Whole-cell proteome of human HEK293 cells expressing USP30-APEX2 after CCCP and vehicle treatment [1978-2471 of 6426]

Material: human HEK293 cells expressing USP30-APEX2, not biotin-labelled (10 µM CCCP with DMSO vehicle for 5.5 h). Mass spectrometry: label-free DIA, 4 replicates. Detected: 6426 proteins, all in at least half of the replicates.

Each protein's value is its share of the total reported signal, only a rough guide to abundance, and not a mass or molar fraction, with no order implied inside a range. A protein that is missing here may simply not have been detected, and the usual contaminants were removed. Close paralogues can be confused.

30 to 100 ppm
AAAS
AAMDC
AAR2
AARS2
ABHD10
ABI1
ABI2
ACACA
ACAD9
ACO1
ACOT1
ACTR1B
ACYP1
ADO
AGA
AGPS
AGTRAP
AHCYL1
AKAP1
AKAP12
AKAP17A
ALCAM
ALDH3A2
ALDH5A1
ALG1
ALG8
ANAPC1
ANKHD1
ANXA1
AP2A2
APOO
APPL1
ARAF
ARFGAP1
ARHGAP1
ARHGEF2
ARHGEF7
ARMC1
ARMC6
ARPIN
ASF1A
ASPH
ATAD1
ATG3
ATP13A1
ATP2B1
ATP6AP1
ATP6V1H
AUP1
B3GAT3
BANF1
BCAT2
BMS1
BROX
C11orf68
C11orf98
C1D
C8orf33
CAB39
CALD1
CAMK1
CAMK2D
CAT
CBL
CCDC12
CCDC137
CCDC6
CCDC86
CDC34
CDK12
CDK7
CDK9
CEBPZ
CELF2
CERS2
CHAF1B
CHMP1B
CIAO1
CLCC1
CLPB
CMAS
CMTR1
CNOT3
COA7
COASY
COLGALT1
COMMD3
COQ5
COX15
COX7B
COX7C
CPD
CPSF3
CREB1
CRK
CSNK1A1
CTH
CTSZ
CUL5
CWF19L1
CXADR
CYB5B
CYB5R1
CYBA
CYRIB
DAP3
DARS2
DBNL
DBR1
DCTN3
DCTN4
DDX41
DDX49
DDX56
DECR1
DHRS7
DHX16
DHX36
DHX38
DNAJC11
DNPEP
DOCK7
DPP9
DTD1
DUSP3
EDC3
EEA1
EI24
EIF2B2
EIF2B3
EIF2B5
EIF4G3
ELP3
EMC2
EMC3
EMC6
EPB41
ERMP1
ESF1
ESYT2
EXOSC2
EXOSC7
EXOSC9
FAHD2A
FAM114A2
FAM186B
FERMT2
FIP1L1
FIS1
FN3KRP
FNTA
FTSJ3
FUCA1
FUNDC2
GATAD2A
GCLC
GEMIN4
GET4
GIGYF2
GIPC1
GIT1
GMPPA
GNB1
GNL2
GNS
GPD2
GSTK1
GTF2A1
GTF2F1
GTF2F2
GUK1
GYS1
HDHD2
HEBP1
HELLS
HEXIM1
HIBCH
HIRIP3
HK2
HSDL1
HTRA2
HYPK
IAH1
ICE1
IFT25
IFT27
IMP4
INPP5F
IPO8
IRAK1
IRF2BP2
IRF2BPL
IST1
IWS1
KDM1A
KDM3B
KIF11
KIF1A
KIRREL1
KRR1
LAGE3
LARP4
LARP7
LARS2
LEMD3
LIG3
LLPH
LPCAT1
LRP1
LRPAP1
LRRC40
LSM1
LSM4
MAGT1
MCRIP1
MDN1
ME1
MEAF6
MGST1
MIEN1
MIX23
MMAB
MMGT1
MMUT
MOB1B/MOB1A
MOB4
MOCS3
MPHOSPH10
MPHOSPH8
MRPL14
MRPL15
MRPL18
MRPL19
MRPL27
MRPL34
MRPL38
MRPL4
MRPL41
MRPL46
MRPL47
MRPL49
MRPL58
MRPS15
MRPS18A
MRPS18B
MRPS5
MRPS6
MSI2
MT-ND1
MT-ND4
MTCH1
MTFP1
MTX1
MYO1D
MYO6
NAA20
NAGK
NAPA
NAPG
NCKAP1
NDUFB5
NDUFB6
NDUFB8
NEDD1
NHERF2
NHP2
NIF3L1
NIT1
NKRF
NLE1
NOC2L
NOC4L
NOL9
NOP10
NOP14
NOP16
NPLOC4
NPTN
NT5DC1
NTHL1
NTMT1
NTPCR
NUDT3
NUFIP2
NUP107
NUP153
NUP160
NUP214
NUP37
NUP43
NUP58
NXN
OCLN
OCRL
OGDH
OGFR
OPA1
OSBP
OSBPL8
OSBPL9
OXA1L
OXCT1
PAAF1
PAF1
PALLD
PALS2
PAPOLA
PAPSS2
PBX1
PCID2
PCYOX1
PDCD11
PDHX
PDLIM7
PDXDC1
PDXK
PDZD11
PEX5
PFDN1
PFKFB3
PFN2
PGRMC2
PICALM
PIGK
PIH1D1
PIP4K2A
PIP4K2C
PITPNA
PKN2
PLCG1
PLOD3
PLPBP
PMM2
PNPO
POLA1
POLE3
POLR1A
POLR2A
POLR2D
POLR2H
PPCS
PPHLN1
PPID
PPIG
PPIL3
PPM1A
PPM1F
PPP1R10
PPP1R12A
PPP1R2
PPP1R8
PPP4C
PPP4R3A
PRKAR2B
PRP4K
PRPF3
PRPF38B
PSMG3
PTBP3
PTCD3
PTGR3
PTPN1
PUDP
PUS1
PYM1
QDPR
RAB34
RAB3GAP2
RAB4A
RABGGTA
RAE1
RALGAPA2
RAP2B
RAVER1
RBM15
RBM26
RCC1L
RCL1
REPS1
RFC3
RFT1
RHOG
RIDA
RNASEH2C
RNF126
RNF2
RNF40
RPF2
RPL7L1
RPS19BP1
RRBP1
RRP15
RTF1
RTL8C
RWDD1
SAAL1
SARS2
SART1
SCD
SCD5
SDSL
SEC16A
SEC23A
SEC23B
SEC24A
SGTB
SH3GLB1
SH3GLB2
SHMT1
SHTN1
SLC25A22
SLC35B2
SLC4A1AP
SLFN11
SMAP1
SMARCC1
SMARCD2
SMARCE1
SNAP23
SNX9
SPART
SPRYD4
STAMBP
STAT3
STXBP1
SUPT5H
SUPV3L1
SURF6
TARS2
TCAF1
TERF2IP
TEX10
TFIP11
THOC1
THOC5
THUMPD1
THYN1
TIMM23
TIMMDC1
TLE3
TM9SF2
TMEM160
TMEM167A
TMEM30A
TMEM70
TMT1A
TMTC3
TMX4
TNPO3
TOR1AIP1
TP53RK
TRAPPC5
TRMT1
TRMT2A
TSG101
TSNAX
TSR2
TUBGCP2
TXNL4A
UBA6
UBE2G2
UBE2Q1
UBE2T
UBE2Z
UBE3A
UBE3C
UBQLN1
UBR4
UBXN7
UCK2
UHRF1
UQCC2
URGCP
USP10
USP48
VAMP7
VARS2
VCPIP1
VPS25
WDR12
WDR36
WDR44
WNK1
WRNIP1
YES1
ZC3H14
ZC3HAV1
ZFR
ZMYND8
ZNF277
ZNF512
ZNF638
ZNRD2
ZPR1